== Chlorocebus sabaeus NADH:ubiquinone oxidoreductase core subunit S2 (NDUFS2) ==

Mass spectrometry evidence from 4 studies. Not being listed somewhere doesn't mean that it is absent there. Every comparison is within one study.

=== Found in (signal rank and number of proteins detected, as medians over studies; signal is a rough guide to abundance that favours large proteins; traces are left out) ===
• COS-7 cells | rank 1200 of 7900 (1 study)
• Vero E6 cells | rank 2000 of 5100 (2 studies, 1800 to 2100)
• Vero E6 cells (Chlorocebus sabaeus with Severe acute respiratory syndrome coronavirus 2) | rank 2100 of 4400 (3 studies, 1100 to 2200)